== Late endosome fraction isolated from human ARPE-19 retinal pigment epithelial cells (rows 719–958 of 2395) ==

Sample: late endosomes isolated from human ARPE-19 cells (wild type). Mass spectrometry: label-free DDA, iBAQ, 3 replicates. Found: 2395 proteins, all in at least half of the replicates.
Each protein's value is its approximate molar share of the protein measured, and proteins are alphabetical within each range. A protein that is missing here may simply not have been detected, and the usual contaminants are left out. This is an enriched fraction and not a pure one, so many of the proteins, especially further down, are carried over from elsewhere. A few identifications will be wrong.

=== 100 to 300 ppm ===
A0A087WWL9; Multidrug resistance-associated protein 1 (ABCC1): known location: cell membrane and basolateral cell membrane; Alpha-actinin-1 (ACTN1): known location: cytoplasm and cytoskeleton; Actin-related protein 2 (ACTR2): known location: cytoplasm and cytoskeleton; Disintegrin and metalloproteinase domain-containing protein 9 (ADAM9): known location: cell membrane and secreted; 1-acyl-sn-glycerol-3-phosphate acyltransferase gamma (AGPAT3): known location: endoplasmic reticulum and nucleus; Androgen-induced gene 1 protein (AIG1): known location: cell membrane; Anoctamin-10 (ANO10): known location: cell membrane; Anthrax toxin receptor 1 (ANTXR1): known location: cell membrane and cell projection; ADP-ribosylation factor 1 (ARF1/ARF3): known location: Golgi and synapse; ADP-ribosylation factor 6 (ARF6): known location: cytoplasm and cytosol; Arfaptin-2 (ARFIP2): known location: Golgi; Actin-related protein 2/3 complex subunit 2 (ARPC2): known location: cytoplasm and cytoskeleton; Actin-related protein 2/3 complex subunit 3 (ARPC3): known location: cytoplasm and cytoskeleton; Actin-related protein 2/3 complex subunit 4 (ARPC4): known location: cytoplasm and cytoskeleton; Endoplasmic reticulum transmembrane helix translocase (ATP13A1): known location: endoplasmic reticulum; Plasma membrane calcium-transporting ATPase 1 (ATP2B1): known location: cell membrane and basolateral cell membrane; Lipid droplet-regulating VLDL assembly factor AUP1 (AUP1): known location: endoplasmic reticulum and lipid droplet; Vesicle transport protein SEC20 (BNIP1): known location: endoplasmic reticulum and mitochondrion; BLOC-1-related complex subunit 7 (BORCS7): known location: lysosome; BRI3-binding protein (BRI3BP): known location: mitochondrion.
F-actin-capping protein subunit beta (CAPZB); T-complex protein 1 subunit eta (CCT7): known location: cytoplasm; Vacuolar fusion protein CCZ1 homolog (CCZ1/CCZ1B): known location: lysosome; Cell death-inducing p53-target protein 1 (CDIP1): known location: late endosome membrane and lysosome; Phosphatidate cytidylyltransferase 2 (CDS2): known location: endoplasmic reticulum; Charged multivesicular body protein 1b (CHMP1B): known location: cytoplasm and cytosol; Charged multivesicular body protein 2a (CHMP2A): known location: late endosome membrane and nucleus; Claudin domain containing 1 (CLDND1); CKLF-like MARVEL transmembrane domain-containing protein 4 (CMTM4): known location: membrane; Protein canopy homolog 2 (CNPY2): known location: endoplasmic reticulum; COMM domain-containing protein 5 (COMMD5): known location: cytoplasm and nucleus; COMM domain-containing protein 7 (COMMD7): known location: cytoplasmic vesicle; Protein crumbs homolog 2 (CRB2): known location: apical cell membrane and cytoplasm; Cathepsin K (CTSK): known location: lysosome and secreted; Transmembrane ascorbate-dependent reductase CYB561 (CYB561): known location: cytoplasmic vesicle and secretory vesicle; Short-chain dehydrogenase/reductase 3 (DHRS3): known location: membrane; Divergent protein kinase domain 2A (DIPK2A): known location: cytoplasmic vesicle and copi-coated vesicle; DnaJ homolog subfamily C member 10 (DNAJC10): known location: endoplasmic reticulum; UDP-N-acetylglucosamine--dolichyl-phosphate N-acetylglucosaminephosphotransferase (DPAGT1): known location: endoplasmic reticulum; Dolichol-phosphate mannosyltransferase subunit 1 (DPM1): known location: endoplasmic reticulum; DNA damage-regulated autophagy modulator protein 2 (DRAM2): known location: lysosome and photoreceptor inner segment.
Desmoglein-2 (DSG2): known location: cell membrane and cell junction; Dynein light chain 1, cytoplasmic (DYNLL1): known location: cytoplasm and cytoskeleton; ELMO domain-containing protein 2 (ELMOD2); Very long chain fatty acid elongase 5 (ELOVL5): known location: endoplasmic reticulum and cell projection; Bis(5'-adenosyl)-triphosphatase ENPP4 (ENPP4): known location: cell membrane; Erythrocyte membrane protein band 4.1 like 3 (EPB41L3); Endoplasmic reticulum metallopeptidase 1 (ERMP1): known location: endoplasmic reticulum; FAS-associated factor 2 (FAF2): known location: cytoplasm and lipid droplet; Glycosaminoglycan xylosylkinase (FAM20B): known location: Golgi; Fermitin family homolog 2 (FERMT2): known location: cytoplasm and cell cortex; Follistatin-related protein 1 (FSTL1): known location: secreted; Frizzled-2 (FZD2): known location: membrane and cell membrane; Polypeptide N-acetylgalactosaminyltransferase 1 (GALNT1): known location: Golgi and secreted; Glycerophosphodiester phosphodiesterase domain-containing protein 5 (GDPD5): known location: endomembrane system and cytoplasm; Glycosylated lysosomal membrane protein (GLMP): known location: lysosome; Golgin subfamily A member 5 (GOLGA5): known location: Golgi; Glypican-1 (GPC1): known location: cell membrane and endosome; Protein GPR108 (GPR108): known location: Golgi; Probable glutathione peroxidase 8 (GPX8): known location: membrane; H7C1U7; HLA class I histocompatibility antigen, C alpha chain (HLA-C): known location: cell membrane and endoplasmic reticulum.
Estradiol 17-beta-dehydrogenase 11 (HSD17B11): known location: endoplasmic reticulum and lipid droplet; Peroxisomal multifunctional enzyme type 2 (HSD17B4): known location: peroxisome; Heat shock 70 kDa protein 1B (HSPA1B/HSPA1A): known location: cytoplasm and cytoskeleton; Immunoglobulin superfamily member 8 (IGSF8): known location: cell membrane; Inhibitor of nuclear factor kappa-B kinase-interacting protein (IKBIP): known location: endoplasmic reticulum; Scaffold protein ILK (ILK): known location: cell junction and focal adhesion; Integrin alpha-6 (ITGA6): known location: cell membrane; Keratin, type I cytoskeletal 18 (KRT18): known location: nucleus and cytoplasm; Delta(14)-sterol reductase LBR (LBR): known location: nucleus and endoplasmic reticulum; L-lactate dehydrogenase B chain (LDHB): known location: cytoplasm and mitochondrion; Limb region 1 protein homolog (LMBR1): known location: membrane; Lipase maturation factor 2 (LMF2): known location: endoplasmic reticulum; Leucine-rich melanocyte differentiation-associated protein (LRMDA); Endoplasmic reticulum mannosyl-oligosaccharide 1,2-alpha-mannosidase (MAN1B1): known location: endoplasmic reticulum; MARCKS-related protein (MARCKSL1): known location: cytoplasm and cytoskeleton; Cell surface glycoprotein MUC18 (MCAM): known location: membrane; LRP chaperone MESD (MESD): known location: endoplasmic reticulum; Hepatocyte growth factor receptor (MET): known location: membrane and secreted; Sodium-dependent glucose transporter 1 (MFSD4B): known location: apical cell membrane; Alpha-1,6-mannosyl-glycoprotein 2-beta-N-acetylglucosaminyltransferase (MGAT2): known location: Golgi; Cytochrome c oxidase subunit 2 (MT-CO2): known location: mitochondrion.
Myeloid-associated differentiation marker (MYADM): known location: membrane; Myelin regulatory factor (MYRF): known location: endoplasmic reticulum and nucleus; Nucleolin (NCL): known location: nucleus and nucleolus; NEDD4 family-interacting protein 2 (NDFIP2): known location: endosome membrane and Golgi; Merlin (NF2): known location: cell projection and filopodium membrane; Neurofascin (NFASC): known location: cell membrane and cell junction; NIPA-like protein 3 (NIPAL3): known location: membrane; Nucleoside diphosphate kinase B (NME2): known location: cytoplasm and cell projection; Overexpressed in colon carcinoma 1 protein (OCC1); Oxytocin receptor (OXTR): known location: cell membrane; Protein kinase C and casein kinase substrate in neurons protein 2 (PACSIN2): known location: cytoplasm and cytoskeleton; Protein PALS1 (PALS1): known location: Golgi and cell membrane; Protein PALS2 (PALS2): known location: membrane; Programmed cell death 6-interacting protein (PDCD6IP): known location: cytoplasm and cytosol; Prohibitin-2 (PHB2): known location: mitochondrion and cytoplasm; 1-phosphatidylinositol 4,5-bisphosphate phosphodiesterase delta-3 (PLCD3): known location: membrane and cytoplasm; Protein O-glucosyltransferase 3 (POGLUT3): known location: endoplasmic reticulum; Serine/threonine-protein phosphatase PP1-beta catalytic subunit (PPP1CB): known location: cytoplasm and nucleus; Gamma-secretase subunit PEN-2 (PSENEN): known location: endoplasmic reticulum and Golgi; Phosphatidylserine synthase 2 (PTDSS2): known location: endoplasmic reticulum; Prostaglandin F2 receptor negative regulator (PTGFRN): known location: endoplasmic reticulum and Golgi.
Inactive tyrosine-protein kinase 7 (PTK7): known location: membrane and cell junction; Protein tyrosine phosphatase type IVA 2 (PTP4A2): known location: cell membrane and early endosome; Tyrosine-protein phosphatase non-receptor type 1 (PTPN1): known location: endoplasmic reticulum; Tyrosine-protein phosphatase non-receptor type 9 (PTPN9): known location: cytoplasm; Ras-related protein Rab-2B (RAB2B): known location: cell membrane and endoplasmic reticulum; Ras-related protein Rab-33A (RAB33A): known location: cell membrane; Ras-related protein Rab-38 (RAB38): known location: cell membrane and melanosome; Ras-related protein Rab-4A (RAB4A): known location: membrane and cytoplasm; GTP-binding nuclear protein Ran (RAN): known location: nucleus and cytoplasm; Reticulocalbin-2 (RCN2): known location: endoplasmic reticulum; All-trans-retinol 13,14-reductase (RETSAT): known location: endoplasmic reticulum; Rho-related GTP-binding protein RhoC (RHOC): known location: cell membrane and cleavage furrow; E3 ubiquitin-protein ligase RNF167 (RNF167): known location: lysosome and endosome membrane; Large ribosomal subunit protein eL24 (RPL24): known location: cytoplasm; Small ribosomal subunit protein eS10 (RPS10/RPS10P5): known location: cytoplasm and nucleus; Small ribosomal subunit protein eS17 (RPS17): known location: cytoplasm and nucleus; Small ribosomal subunit protein eS19 (RPS19): known location: cytoplasm and nucleus; Small ribosomal subunit protein uS10 (RPS20): known location: cytoplasm; Small ribosomal subunit protein uS7 (RPS5): known location: cytoplasm and nucleus; RUS family member 1 (RUSF1): known location: membrane; Scavenger receptor class B member 1 (SCARB1): known location: cell membrane and membrane.
Saccharopine dehydrogenase-like oxidoreductase (SCCPDH); Stearoyl-CoA desaturase (SCD): known location: endoplasmic reticulum; Syndecan-2 (SDC2): known location: membrane; Vesicle-trafficking protein SEC22a (SEC22A): known location: endoplasmic reticulum; Protein transport protein Sec24B (SEC24B): known location: cytoplasmic vesicle and copii-coated vesicle membrane; S-phase kinase-associated protein 1 (SKP1); SLAM family member 7 (SLAMF7): known location: membrane; Monocarboxylate transporter 8 (SLC16A2): known location: cell membrane and apical cell membrane; Proton myo-inositol cotransporter (SLC2A13): known location: cell membrane; Acetyl-coenzyme A transporter 1 (SLC33A1): known location: endoplasmic reticulum; Solute carrier family 35 member E1 (SLC35E1): known location: membrane; Sodium-coupled neutral amino acid transporter 7 (SLC38A7): known location: lysosome and cell projection; Choline transporter-like protein 2 (SLC44A2): known location: cell membrane and mitochondrion; Proton-coupled folate transporter (SLC46A1): known location: cell membrane and apical cell membrane; Lysosomal proton-coupled steroid conjugate and bile acid symporter SLC46A3 (SLC46A3): known location: lysosome; Solute carrier family 52, riboflavin transporter, member 2 (SLC52A2): known location: cell membrane; Y+L amino acid transporter 2 (SLC7A6): known location: cell membrane; Synaptosomal-associated protein 29 (SNAP29): known location: cytoplasm and Golgi; SNARE-associated protein Snapin (SNAPIN): known location: membrane and cytoplasm; Superoxide dismutase [Cu-Zn] (SOD1): known location: cytoplasm and nucleus; Sortilin (SORT1): known location: Golgi and endosome membrane.
Signal peptide peptidase-like 2A (SPPL2A): known location: late endosome membrane and lysosome; Spectrin beta chain, non-erythrocytic 1 (SPTBN1): known location: cytoplasm and cytoskeleton; Beta-galactoside alpha-2,6-sialyltransferase 1 (ST6GAL1): known location: Golgi and secreted; Stromal interaction molecule 1 (STIM1): known location: cell membrane and endoplasmic reticulum; Syntaxin-10 (STX10): known location: Golgi; Syntaxin-16 (STX16): known location: Golgi and cytoplasm; Syntaxin-18 (STX18): known location: endoplasmic reticulum and Golgi; Syntaxin-binding protein 2 (STXBP2); Synaptogyrin-1 (SYNGR1): known location: cytoplasmic vesicle and secretory vesicle; Tapasin (TAPBP): known location: endoplasmic reticulum; Transducin beta-like protein 2 (TBL2); Talin-1 (TLN1): known location: cell projection and ruffle membrane; Calcium load-activated calcium channel (TMCO1): known location: endoplasmic reticulum and Golgi; Transmembrane and coiled-coil domain-containing protein 3 (TMCO3): known location: membrane; Transmembrane protein 115 (TMEM115): known location: Golgi; Endosomal/lysosomal proton channel TMEM175 (TMEM175): known location: endosome membrane and lysosome; Mechanosensitive cation channel TMEM63A (TMEM63A): known location: lysosome and early endosome membrane; Mechanosensitive cation channel TMEM63B (TMEM63B): known location: cell membrane and endoplasmic reticulum; Transmembrane protein 98 (TMEM98): known location: cell membrane and secreted; Transmembrane protein 9B (TMEM9B): known location: lysosome and early endosome membrane; Mitochondrial import receptor subunit TOM22 homolog (TOMM22): known location: mitochondrion.
Translocating chain-associated membrane protein 1 (TRAM1): known location: endoplasmic reticulum; Trafficking protein particle complex subunit 3 (TRAPPC3): known location: Golgi and endoplasmic reticulum; Golgi apparatus membrane protein TVP23 homolog B (TVP23B/TVP23C): known location: membrane; Thioredoxin reductase 1, cytoplasmic (TXNRD1): known location: cytoplasm and nucleus; UbiA prenyltransferase domain-containing protein 1 (UBIAD1): known location: endoplasmic reticulum and Golgi; Vesicle transport protein USE1 (USE1): known location: endoplasmic reticulum; Utrophin (UTRN): known location: postsynaptic cell membrane and cytoplasm; Vesicle-associated membrane protein 2 (VAMP2): known location: cytoplasmic vesicle and secretory vesicle; Very low-density lipoprotein receptor (VLDLR): known location: cell membrane and membrane; Vacuolar ATPase assembly protein VMA12 (VMA12): known location: cytoplasmic vesicle and copi-coated vesicle membrane; Vacuole membrane protein 1 (VMP1): known location: endoplasmic reticulum and cell membrane; Vacuolar protein sorting-associated protein 29 (VPS29): known location: cytoplasm and membrane; Y-box-binding protein 1 (YBX1): known location: cytoplasm and nucleus; Protein YIPF3 (YIPF3): known location: cell membrane and cytoplasm; Protein YIPF6 (YIPF6): known location: Golgi; 14-3-3 protein gamma (YWHAG): known location: cytoplasm and cytosol; Palmitoyltransferase ZDHHC13 (ZDHHC13): known location: Golgi and cytoplasmic vesicle membrane; Palmitoyltransferase ZDHHC2 (ZDHHC2): known location: postsynaptic density and postsynaptic recycling endosome membrane.

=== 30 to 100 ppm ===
AP-1 complex subunit beta-1 (AP1B1): known location: Golgi and cytoplasmic vesicle; AP-1 complex subunit sigma-1A (AP1S1): known location: Golgi and cytoplasmic vesicle membrane; Gamma-secretase subunit APH-1B (APH1B): known location: membrane; Phospholipid-transporting ATPase IH (ATP11A): known location: cell membrane and early endosome; BAG family molecular chaperone regulator 2 (BAG2); Butyrophilin subfamily 2 member A1 (BTN2A1): known location: membrane; Glycoprotein-N-acetylgalactosamine 3-beta-galactosyltransferase 1 (C1GALT1): known location: membrane; C1GALT1-specific chaperone 1 (C1GALT1C1): known location: membrane; Voltage-dependent calcium channel subunit alpha-2/delta-1 (CACNA2D1): known location: membrane and cell membrane; Clusterin (CLU): known location: secreted and cytoplasm; Cysteine and glycine-rich protein 2 (CSRP2): known location: nucleus; Dipeptidyl peptidase 1 (CTSC): known location: lysosome; Src substrate cortactin (CTTN): known location: cytoplasm and cytoskeleton; Protein CASP (CUX1): known location: Golgi; Diacylglycerol lipase-beta (DAGLB): known location: cell membrane; Derlin-1 (DERL1): known location: endoplasmic reticulum; DnaJ homolog subfamily B member 11 (DNAJB11): known location: endoplasmic reticulum; Embigin (EMB): known location: cell membrane and synapse.
ER membrane protein complex subunit 2 (EMC2): known location: endoplasmic reticulum; ER membrane protein complex subunit 8 (EMC8): known location: endoplasmic reticulum; Protein FAM234A (FAM234A): known location: membrane; IgG receptor FcRn large subunit p51 (FCGRT): known location: cell membrane and endosome membrane; GPI-anchor transamidase component GPAA1 (GPAA1): known location: endoplasmic reticulum; Adenosine 5'-monophosphoramidase HINT3 (HINT3): known location: cytoplasm and nucleus; T-cell immunomodulatory protein (ITFG1): known location: secreted and membrane; Uncharacterized protein KIAA2013 (KIAA2013): known location: membrane; Keratin, type II cytoskeletal 7 (KRT7): known location: cytoplasm; LIM and SH3 domain protein 1 (LASP1): known location: cytoplasm and cell cortex; LIM domain only protein 7 (LMO7); Leucine-rich repeat neuronal protein 1 (LRRN1): known location: membrane; ER membrane protein complex subunit 5 (MMGT1): known location: endoplasmic reticulum and Golgi; MAGUK p55 subfamily member 2 (MPP2): known location: cytoplasm and cytoskeleton; Polycystin-2 (PKD2): known location: cell projection and cilium membrane; Plakophilin-2 (PKP2): known location: nucleus and cell junction; Plakophilin-4 (PKP4): known location: cell junction and desmosome; Peroxiredoxin-2 (PRDX2): known location: cytoplasm.
Vitamin K-dependent protein S (PROS1): known location: secreted; Receptor-type tyrosine-protein phosphatase kappa (PTPRK): known location: cell junction and adherens junction; Reticulophagy regulator 3 (RETREG3): known location: endoplasmic reticulum; Regulator of MON1-CCZ1 complex (RMC1): known location: lysosome and late endosome membrane; Ribonuclease inhibitor (RNH1): known location: cytoplasm and nucleus; Ribosomal protein uL24-like (RPL26L1); Solute carrier family 12 member 9 (SLC12A9): known location: cell membrane and lysosome; Mitochondrial adenyl nucleotide antiporter SLC25A24 (SLC25A24): known location: mitochondrion; GDP-fucose transporter 1 (SLC35C1): known location: Golgi; Solute carrier family 38 member 10 (SLC38A10): known location: membrane; Metal cation symporter ZIP14 (SLC39A14): known location: cell membrane and apical cell membrane; Zinc transporter ZIP6 (SLC39A6): known location: cell membrane and cell projection; T-complex protein 1 subunit alpha (TCP1): known location: cytoplasm and cytosol; Tissue factor pathway inhibitor 2 (TFPI2): known location: secreted; Transmembrane and ubiquitin-like domain-containing protein 1 (TMUB1): known location: membrane and postsynaptic cell membrane; UDP-glucose:glycoprotein glucosyltransferase 1 (UGGT1): known location: endoplasmic reticulum; Tyrosine-protein kinase Yes (YES1): known location: cell membrane and cytoplasm; Palmitoyltransferase ZDHHC17 (ZDHHC17): known location: Golgi and cytoplasmic vesicle membrane.